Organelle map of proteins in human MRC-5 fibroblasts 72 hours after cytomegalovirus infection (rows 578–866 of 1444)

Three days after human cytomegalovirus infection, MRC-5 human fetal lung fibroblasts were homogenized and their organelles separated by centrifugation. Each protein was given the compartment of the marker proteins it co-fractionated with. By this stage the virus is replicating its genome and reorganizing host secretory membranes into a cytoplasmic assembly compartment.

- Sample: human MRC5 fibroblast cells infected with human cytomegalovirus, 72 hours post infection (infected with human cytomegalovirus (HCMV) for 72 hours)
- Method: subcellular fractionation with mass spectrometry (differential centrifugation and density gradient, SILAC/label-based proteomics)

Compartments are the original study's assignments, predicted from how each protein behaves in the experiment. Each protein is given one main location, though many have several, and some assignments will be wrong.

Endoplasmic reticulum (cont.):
PIGS (GPI-anchor transamidase component PIGS) [Q96S52]; PIGT (GPI-anchor transamidase component PIGT) [Q969N2]; PIGU (GPI-anchor transamidase component PIGU) [Q9H490]; PIP4P1 (Type 1 phosphatidylinositol 4,5-bisphosphate 4-phosphatase) [Q86T03]: annotated in UniProt as late endosome membrane and lysosome; PITPNB (Phosphatidylinositol transfer protein beta isoform) [P48739]; PKD2 (Polycystin-2) [Q13563]; PLAU (Urokinase-type plasminogen activator) [P00749]: annotated in UniProt as secreted; PLOD1 (Procollagen-lysine,2-oxoglutarate 5-dioxygenase 1) [Q02809]; PLOD2 (Procollagen-lysine,2-oxoglutarate 5-dioxygenase 2) [O00469]; PLOD3 (Multifunctional procollagen lysine hydroxylase and glycosyltransferase LH3) [O60568]; POFUT1 (GDP-fucose protein O-fucosyltransferase 1) [Q9H488]; POFUT2 (GDP-fucose protein O-fucosyltransferase 2) [Q9Y2G5].
POGLUT1 (Protein O-glucosyltransferase 1) [Q8NBL1]; POGLUT2 (Protein O-glucosyltransferase 2) [Q6UW63]; POGLUT3 (Protein O-glucosyltransferase 3) [Q7Z4H8]; PON2 (Serum paraoxonase/arylesterase 2) [Q15165]; POR (NADPH--cytochrome P450 reductase) [P16435]; PPIB (Peptidyl-prolyl cis-trans isomerase B) [P23284]; PRDX4 (Peroxiredoxin-4) [Q13162]; PREB (Guanine nucleotide-exchange factor SEC12) [Q9HCU5]; PRKCSH (Glucosidase 2 subunit beta) [P14314]; PRXL2A (Peroxiredoxin-like 2A) [Q9BRX8]: annotated in UniProt as cytoplasm and secreted; PTTG1IP (Pituitary tumor-transforming gene 1 protein-interacting protein) [P53801]; PTX3 (Pentraxin-related protein PTX3) [P26022]: annotated in UniProt as secreted.
PXDN (Peroxidasin homolog) [Q92626]; RAB21 (Ras-related protein Rab-21) [Q9UL25]; RAB2A (Ras-related protein Rab-2A) [P61019]; RAB32 (Ras-related protein Rab-32) [Q13637]: annotated in UniProt as mitochondrion and cytoplasmic vesicle; RAB43 (Ras-related protein Rab-43) [Q86YS6]: annotated in UniProt as cytoplasmic vesicle and phagosome; RCN1 (Reticulocalbin-1) [Q15293]; RCN2 (Reticulocalbin-2) [Q14257]; RDH11 (Retinol dehydrogenase 11) [Q8TC12]; RER1 (Protein RER1) [O15258]: annotated in UniProt as Golgi; RETSAT (All-trans-retinol 13,14-reductase) [Q6NUM9]; RNF170 (E3 ubiquitin-protein ligase RNF170) [Q96K19]; RPN1 (Dolichyl-diphosphooligosaccharide--protein glycosyltransferase subunit 1) [P04843].
RPN2 (Dolichyl-diphosphooligosaccharide--protein glycosyltransferase subunit 2) [P04844]; RTN1 (Reticulon-1) [Q16799]; RUSF1 (RUS family member 1) [Q96GQ5]; S100A16 (Protein S100-A16) [Q96FQ6]: annotated in UniProt as nucleus and nucleolus; SACM1L (Phosphatidylinositol-3-phosphatase SAC1) [Q9NTJ5]; SCAMP1 (Secretory carrier-associated membrane protein 1) [O15126]: annotated in UniProt as Golgi and recycling endosome membrane; SCARB2 (Lysosome membrane protein 2) [Q14108]: annotated in UniProt as lysosome; SDF2 (Stromal cell-derived factor 2) [Q99470]: annotated in UniProt as secreted; SDF2L1 (Stromal cell-derived factor 2-like protein 1) [Q9HCN8]; SDF4 (45 kDa calcium-binding protein) [Q9BRK5]: annotated in UniProt as Golgi and cytoplasm; SEC11A (Signal peptidase complex catalytic subunit SEC11A) [P67812]; SEC61A2 (Protein transport protein Sec61 subunit alpha isoform 2) [Q9H9S3].
SEC61B (Protein transport protein Sec61 subunit beta) [P60468]; SEC62 (Translocation protein SEC62) [Q99442]; SEC63 (Translocation protein SEC63 homolog) [Q9UGP8]; SEL1L (Protein sel-1 homolog 1) [Q9UBV2]; SERPINH1 (Serpin H1) [P50454]; SFRP1 (Secreted frizzled-related protein 1) [Q8N474]: annotated in UniProt as secreted; SGPL1 (Sphingosine-1-phosphate lyase 1) [O95470]; SIGMAR1 (Sigma non-opioid intracellular receptor 1) [Q99720]; SLC15A4 (Solute carrier family 15 member 4) [Q8N697]: annotated in UniProt as lysosome and endosome membrane; SLC17A5 (Sialin) [Q9NRA2]: annotated in UniProt as basolateral cell membrane and cytoplasmic vesicle; SLC27A1 (Long-chain fatty acid transport protein 1) [Q6PCB7]: annotated in UniProt as cell membrane and endomembrane system; SLC27A4 (Long-chain fatty acid transport protein 4) [Q6P1M0].
SLC38A10 (Solute carrier family 38 member 10) [Q9HBR0]; SLC39A14 (Metal cation symporter ZIP14) [Q15043]: annotated in UniProt as cell membrane and apical cell membrane; SOAT1 (Sterol O-acyltransferase 1) [P35610]; SOD1 (Superoxide dismutase [Cu-Zn]) [P00441]: annotated in UniProt as cytoplasm and nucleus; SPARC (SPARC) [P09486]: annotated in UniProt as secreted and extracellular space; SPCS1 (Signal peptidase complex subunit 1) [Q9Y6A9]; SPCS2 (Signal peptidase complex subunit 2) [Q15005]; SPCS3 (Signal peptidase complex subunit 3) [P61009]; SPTLC1 (Serine palmitoyltransferase 1) [O15269]; SPTLC2 (Serine palmitoyltransferase 2) [O15270]; SRPRB (Signal recognition particle receptor subunit beta) [Q9Y5M8]; SSR3 (Translocon-associated protein subunit gamma) [Q9UNL2].
SSR4 (Translocon-associated protein subunit delta) [P51571]; STIM1 (Stromal interaction molecule 1) [Q13586]; STS (Steryl-sulfatase) [P08842]; STT3A (Dolichyl-diphosphooligosaccharide--protein glycosyltransferase subunit STT3A) [P46977]; STT3B (Dolichyl-diphosphooligosaccharide--protein glycosyltransferase subunit STT3B) [Q8TCJ2]; SUMF2 (Inactive C-alpha-formylglycine-generating enzyme 2) [Q8NBJ7]; SYVN1 (E3 ubiquitin-protein ligase synoviolin) [Q86TM6]; TAP1 (Antigen peptide transporter 1) [Q03518]; TAP2 (Antigen peptide transporter 2) [Q03519]; TAPBP (Tapasin) [O15533]; TCIRG1 (V-type proton ATPase 116 kDa subunit a 3) [Q13488]; THBS1 (Thrombospondin-1) [P07996].
TICAM2 (TIR domain-containing adapter molecule 2) [Q86XR7]; TIMP1 (Metalloproteinase inhibitor 1) [P01033]: annotated in UniProt as secreted; TIMP2 (Metalloproteinase inhibitor 2) [P16035]: annotated in UniProt as secreted; TMED1 (Transmembrane emp24 domain-containing protein 1) [Q13445]; TMED10 (Transmembrane emp24 domain-containing protein 10) [P49755]; TMED2 (Transmembrane emp24 domain-containing protein 2) [Q15363]; TMED3 (Transmembrane emp24 domain-containing protein 3) [Q9Y3Q3]; TMED4 (Transmembrane emp24 domain-containing protein 4) [Q7Z7H5]; TMED5 (Transmembrane emp24 domain-containing protein 5) [Q9Y3A6]; TMED9 (Transmembrane emp24 domain-containing protein 9) [Q9BVK6]; TMEM109 (Voltage-gated monoatomic cation channel TMEM109) [Q9BVC6]; TMEM205 (Transmembrane protein 205) [Q6UW68].
TMEM245 (Transmembrane protein 245) [Q9H330]; TMEM33 (Transmembrane protein 33) [P57088]; TMEM38B (Trimeric intracellular cation channel type B) [Q9NVV0]; TMEM41A (Transmembrane protein 41A) [Q96HV5]; TMEM43 (Transmembrane protein 43) [Q9BTV4]; TMEM97 (Sigma intracellular receptor 2) [Q5BJF2]; TMTC3 (Protein O-mannosyl-transferase TMTC3) [Q6ZXV5]; TMUB1 (Transmembrane and ubiquitin-like domain-containing protein 1) [Q9BVT8]; TMX1 (Thioredoxin-related transmembrane protein 1) [Q9H3N1]; TMX2 (Thioredoxin-related transmembrane protein 2) [Q9Y320]; TMX3 (Protein disulfide-isomerase TMX3) [Q96JJ7]; TMX4 (Thioredoxin-related transmembrane protein 4) [Q9H1E5].
TNFRSF10B (Tumor necrosis factor receptor superfamily member 10B) [O14763]; TOR1A (Torsin-1A) [O14656]; TOR1AIP2 (Torsin-1A-interacting protein 2) [Q8NFQ8]; TOR1B (Torsin-1B) [O14657]; TPD52L2 (Tumor protein D54) [O43399]; TRAM1 (Translocating chain-associated membrane protein 1) [Q15629]; TRAM2 (Translocating chain-associated membrane protein 2) [Q15035]; TRPV2 (Transient receptor potential cation channel subfamily V member 2) [Q9Y5S1]: annotated in UniProt as cell membrane and cytoplasm; TUSC3 (Dolichyl-diphosphooligosaccharide--protein glycosyltransferase subunit TUSC3) [Q13454]; TXNDC12 (Thioredoxin domain-containing protein 12) [O95881]; TXNDC5 (Thioredoxin domain-containing protein 5) [Q8NBS9]; UFSP2 (Ufm1-specific protease 2) [Q9NUQ7].
UGGT1 (UDP-glucose:glycoprotein glucosyltransferase 1) [Q9NYU2]; UGGT2 (UDP-glucose:glycoprotein glucosyltransferase 2) [Q9NYU1]; ULBP2 (UL16-binding protein 2) [Q9BZM5]; USE1 (Vesicle transport protein USE1) [Q9NZ43]; VKORC1L1 (Vitamin K epoxide reductase complex subunit 1-like protein 1) [Q8N0U8]; WFS1 (Wolframin) [O76024]; WLS (Protein wntless homolog) [Q5T9L3].

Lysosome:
ACP2 (Lysosomal acid phosphatase) [P11117]; ARSA (Arylsulfatase A) [P15289]; ASAH1 (Acid ceramidase) [Q13510]; BANF1 (Barrier-to-autointegration factor) [O75531]: annotated in UniProt as nucleus and chromosome; CLN5 (Bis(monoacylglycero)phosphate synthase CLN5) [O75503]; COL5A1 (Collagen alpha-1(V) chain) [P20908]: annotated in UniProt as secreted and extracellular space; CPQ (Carboxypeptidase Q) [Q9Y646]; CTSA (Lysosomal protective protein) [P10619]; CTSB (Cathepsin B) [P07858]; CTSD (Cathepsin D) [P07339]; CTSZ (Cathepsin Z) [Q9UBR2]; DNASE2 (Deoxyribonuclease-2-alpha) [O00115]; DPP7 (Dipeptidyl peptidase 2) [Q9UHL4].
GAA (Lysosomal alpha-glucosidase) [P10253]; GALNS (N-acetylgalactosamine-6-sulfatase) [P34059]; GBA1 (Lysosomal acid glucosylceramidase) [P04062]; GGH (Gamma-glutamyl hydrolase) [Q92820]; GLA (Alpha-galactosidase A) [P06280]; GLB1 (Beta-galactosidase) [P16278]; GM2A (Ganglioside GM2 activator) [P17900]; GNS (N-acetylglucosamine-6-sulfatase) [P15586]; HEXA (Beta-hexosaminidase subunit alpha) [P06865]; HEXB (Beta-hexosaminidase subunit beta) [P07686]; HTATIP2 (Protein HTATIP2) [Q9BUP3]: annotated in UniProt as cytoplasm; IDUA (Alpha-L-iduronidase) [P35475]; MAN2B1 (Lysosomal alpha-mannosidase) [O00754].
MIA2 (Melanoma inhibitory activity protein 2) [Q96PC5]: annotated in UniProt as endoplasmic reticulum; MYH10 (Myosin-10) [P35580]: annotated in UniProt as cell projection and lamellipodium; MYH14 (Myosin-14) [Q7Z406]; MYH9 (Myosin-9) [P35579]: annotated in UniProt as cytoplasm and cytoskeleton; MYL6 (Myosin light polypeptide 6) [P60660]; MYO18A (Unconventional myosin-XVIIIa) [Q92614]: annotated in UniProt as Golgi and cytoplasm; NAGLU (Alpha-N-acetylglucosaminidase) [P54802]; NPC2 (NPC intracellular cholesterol transporter 2) [P61916]; OSTM1 (Osteopetrosis-associated transmembrane protein 1) [Q86WC4]; PLA2G15 (Lysosomal phospholipase A and acyltransferase) [Q8NCC3]; PLBD2 (Putative phospholipase B-like 2) [Q8NHP8]; PLD3 (5'-3' exonuclease PLD3) [Q8IV08]; PPT1 (Palmitoyl-protein thioesterase 1) [P50897].
PRCP (Lysosomal Pro-X carboxypeptidase) [P42785]; PTRH2 (Peptidyl-tRNA hydrolase 2, mitochondrial) [Q9Y3E5]: annotated in UniProt as mitochondrion; RNASET2 (Ribonuclease T2) [O00584]; RPL27 (Large ribosomal subunit protein eL27) [P61353]: annotated in UniProt as cytoplasm and cytosol; RPL6 (Large ribosomal subunit protein eL6) [Q02878]: annotated in UniProt as cytoplasm and cytosol; SCPEP1 (Retinoid-inducible serine carboxypeptidase) [Q9HB40]: annotated in UniProt as secreted; SGSH (N-sulphoglucosamine sulphohydrolase) [P51688]; SIAE (Sialate O-acetylesterase) [Q9HAT2]; SLC39A7 (Zinc transporter SLC39A7) [Q92504]: annotated in UniProt as endoplasmic reticulum and Golgi; STK11IP (Serine/threonine-protein kinase 11-interacting protein) [Q8N1F8]: annotated in UniProt as cytoplasm; TMEM192 (Transmembrane protein 192) [Q8IY95]; TPP1 (Tripeptidyl-peptidase 1) [O14773]; TRIM26 (Tripartite motif-containing protein 26) [Q12899]: annotated in UniProt as cytoplasm and nucleus.

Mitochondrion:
AARS2 (Alanine--tRNA ligase, mitochondrial) [Q5JTZ9]; AASS (Alpha-aminoadipic semialdehyde synthase, mitochondrial) [Q9UDR5]; ABCB7 (Iron-sulfur clusters transporter ABCB7, mitochondrial) [O75027]; ABCB8 (Mitochondrial potassium channel ATP-binding subunit) [Q9NUT2]; ABHD10 (Palmitoyl-protein thioesterase ABHD10, mitochondrial) [Q9NUJ1]; ABHD11 (sn-1-specific diacylglycerol lipase ABHD11) [Q8NFV4]; ACAA2 (3-ketoacyl-CoA thiolase, mitochondrial) [P42765]; ACAD8 (Isobutyryl-CoA dehydrogenase, mitochondrial) [Q9UKU7]; ACAD9 (Complex I assembly factor ACAD9, mitochondrial) [Q9H845]; ACADM (Medium-chain specific acyl-CoA dehydrogenase, mitochondrial) [P11310]; ACADSB (Short/branched chain specific acyl-CoA dehydrogenase, mitochondrial) [P45954]; ACADVL (Very long-chain specific acyl-CoA dehydrogenase, mitochondrial) [P49748]; ACAT1 (Acetyl-CoA acetyltransferase, mitochondrial) [P24752]; ACO2 (Aconitate hydratase, mitochondrial) [Q99798]; ACOT13 (Acyl-coenzyme A thioesterase 13) [Q9NPJ3]; ACOT9 (Acyl-coenzyme A thioesterase 9, mitochondrial) [Q9Y305]; ACSF2 (Medium-chain acyl-CoA ligase ACSF2, mitochondrial) [Q96CM8]; ACSF3 (Malonate--CoA ligase ACSF3, mitochondrial) [Q4G176]; ACSS3 (Acyl-CoA synthetase short-chain family member 3, mitochondrial) [Q9H6R3]; AFG3L2 (Mitochondrial inner membrane m-AAA protease component AFG3L2) [Q9Y4W6].
AGK (Acylglycerol kinase, mitochondrial) [Q53H12]; AIFM1 (Apoptosis-inducing factor 1, mitochondrial) [O95831]; AK2 (Adenylate kinase 2, mitochondrial) [P54819]; AK3 (GTP:AMP phosphotransferase AK3, mitochondrial) [Q9UIJ7]; ALDH18A1 (Delta-1-pyrroline-5-carboxylate synthase) [P54886]; ALDH1L2 (Mitochondrial 10-formyltetrahydrofolate dehydrogenase) [Q3SY69]; ALDH2 (Aldehyde dehydrogenase, mitochondrial) [P05091]; ALDH4A1 (Delta-1-pyrroline-5-carboxylate dehydrogenase, mitochondrial) [P30038]; ALDH6A1 (Methylmalonate-semialdehyde/malonate-semialdehyde dehydrogenase [acylating], mitochondrial) [Q02252]; ALDH7A1 (Alpha-aminoadipic semialdehyde dehydrogenase) [P49419]; ALDH9A1 (4-trimethylaminobutyraldehyde dehydrogenase) [P49189]: annotated in UniProt as cytoplasm and cytosol; ARG2 (Arginase-2, mitochondrial) [P78540]; ARL2 (ADP-ribosylation factor-like protein 2) [P36404]; ARMC10 (Armadillo repeat-containing protein 10) [Q8N2F6]; ARMCX3 (Armadillo repeat-containing X-linked protein 3) [Q9UH62]; ATAD3B (ATPase family AAA domain-containing protein 3B) [Q5T9A4]; ATP5F1B (ATP synthase F(1) complex subunit beta, mitochondrial) [P06576]; ATP5F1C (ATP synthase F(1) complex subunit gamma, mitochondrial) [P36542]; ATP5F1D (ATP synthase F(1) complex subunit delta, mitochondrial) [P30049]; ATP5F1E (ATP synthase F(1) complex subunit epsilon, mitochondrial) [P56381].
ATP5IF1 (ATPase inhibitor, mitochondrial) [Q9UII2]; ATP5ME (ATP synthase F(0) complex subunit e, mitochondrial) [P56385]; ATP5MG (ATP synthase F(0) complex subunit g, mitochondrial) [O75964]; ATP5MK (ATP synthase F(0) complex subunit k, mitochondrial) [Q96IX5]; ATP5PB (ATP synthase peripheral stalk subunit b, mitochondrial) [P24539]; ATP5PD (ATP synthase peripheral stalk subunit d, mitochondrial) [O75947]; ATP5PO (ATP synthase peripheral stalk subunit OSCP, mitochondrial) [P48047]; AUH (Methylglutaconyl-CoA hydratase, mitochondrial) [Q13825]; AURKAIP1 (Small ribosomal subunit protein mS38) [Q9NWT8]; BAK1 (Bcl-2 homologous antagonist/killer) [Q16611]; BAX (Apoptosis regulator BAX) [Q07812]; BCAT2 (Branched-chain-amino-acid aminotransferase, mitochondrial) [O15382]; BCKDHA (2-oxoisovalerate dehydrogenase subunit alpha, mitochondrial) [P12694]; BCKDK (Branched-chain alpha-ketoacid dehydrogenase kinase) [O14874]; BCS1L (Mitochondrial chaperone BCS1) [Q9Y276]; BPHL (Serine hydrolase BPHL) [Q86WA6]; C1QBP (Complement component 1 Q subcomponent-binding protein, mitochondrial) [Q07021]; CARD19 (Caspase recruitment domain-containing protein 19) [Q96LW7]; CARS2 (Probable cysteine--tRNA ligase, mitochondrial) [Q9HA77]; CCDC127 (Coiled-coil domain-containing protein 127) [Q96BQ5].
CCDC50 (Coiled-coil domain-containing protein 50) [Q8IVM0]: annotated in UniProt as cytoplasm; CCDC51 (Mitochondrial potassium channel) [Q96ER9]; CCDC90B (Coiled-coil domain-containing protein 90B, mitochondrial) [Q9GZT6]; CDK5RAP1 (Mitochondrial tRNA methylthiotransferase CDK5RAP1) [Q96SZ6]; CHCHD3 (MICOS complex subunit MIC19) [Q9NX63]; CHCHD4 (Mitochondrial intermembrane space import and assembly protein 40) [Q8N4Q1]; CHCHD6 (MICOS complex subunit MIC25) [Q9BRQ6]; CKAP5 (Cytoskeleton-associated protein 5) [Q14008]: annotated in UniProt as cytoplasm and cytoskeleton; CLPB (Mitochondrial disaggregase) [Q9H078]; CLPP (ATP-dependent Clp protease proteolytic subunit, mitochondrial) [Q16740]; CLPX (ATP-dependent clpX-like chaperone, mitochondrial) [O76031]; CNRIP1 (CB1 cannabinoid receptor-interacting protein 1) [Q96F85]; COA3 (Cytochrome c oxidase assembly factor 3 homolog, mitochondrial) [Q9Y2R0]; COA6 (Cytochrome c oxidase assembly factor 6 homolog) [Q5JTJ3]; COA7 (Cytochrome c oxidase assembly factor 7) [Q96BR5]; COQ6 (Ubiquinone biosynthesis monooxygenase COQ6, mitochondrial) [Q9Y2Z9]; COQ7 (NADPH-dependent 3-demethoxyubiquinone 3-hydroxylase, mitochondrial) [Q99807]; COQ9 (Ubiquinone biosynthesis protein COQ9, mitochondrial) [O75208]; COX14 (Cytochrome c oxidase assembly protein COX14) [Q96I36]; COX15 (Heme A synthase COX15) [Q7KZN9].
COX4I1 (Cytochrome c oxidase subunit 4 isoform 1, mitochondrial) [P13073]; COX5A (Cytochrome c oxidase subunit 5A, mitochondrial) [P20674]; COX5B (Cytochrome c oxidase subunit 5B, mitochondrial) [P10606]; COX6B1 (Cytochrome c oxidase subunit 6B1) [P14854]; COX6C (Cytochrome c oxidase subunit 6C) [P09669]; COX7A2 (Cytochrome c oxidase subunit 7A2, mitochondrial) [P14406]; COX7A2L (Cytochrome c oxidase subunit 7A2-like, mitochondrial) [O14548]; COX7C (Cytochrome c oxidase subunit 7C, mitochondrial) [P15954]; COX8A (Cytochrome c oxidase subunit 8A, mitochondrial) [P10176]; CPOX (Oxygen-dependent coproporphyrinogen-III oxidase, mitochondrial) [P36551]; CPT2 (Carnitine O-palmitoyltransferase 2, mitochondrial) [P23786]; CRAT (Carnitine O-acetyltransferase) [P43155]; CRYZ (Quinone oxidoreductase) [Q08257]: annotated in UniProt as cytoplasm; CS (Citrate synthase, mitochondrial) [O75390]; CYP27A1 (Sterol 26-hydroxylase, mitochondrial) [Q02318]; DAP3 (Small ribosomal subunit protein mS29) [P51398]; DARS2 (Aspartate--tRNA ligase, mitochondrial) [Q6PI48]; DBT (Lipoamide acyltransferase component of branched-chain alpha-keto acid dehydrogenase complex, mitochondrial) [P11182]; DDX28 (Probable ATP-dependent RNA helicase DDX28) [Q9NUL7]; DECR1 (2,4-dienoyl-CoA reductase [(3E)-enoyl-CoA-producing], mitochondrial) [Q16698].
DHX30 (ATP-dependent RNA helicase DHX30) [Q7L2E3]; DIABLO (Diablo IAP-binding mitochondrial protein) [Q9NR28]; DLAT (Dihydrolipoyllysine-residue acetyltransferase component of pyruvate dehydrogenase complex, mitochondrial) [P10515]; DLD (Dihydrolipoyl dehydrogenase, mitochondrial) [P09622]; DLST (Dihydrolipoyllysine-residue succinyltransferase component of 2-oxoglutarate dehydrogenase complex, mitochondrial) [P36957]; DMAC2L (ATP synthase subunit s, mitochondrial) [Q99766]; DNAJA3 (DnaJ homolog subfamily A member 3, mitochondrial) [Q96EY1]; DNAJC11 (DnaJ homolog subfamily C member 11) [Q9NVH1]; DNPEP (Aspartyl aminopeptidase) [Q9ULA0]: annotated in UniProt as cytoplasm; DUT (Deoxyuridine 5'-triphosphate nucleotidohydrolase, mitochondrial) [P33316].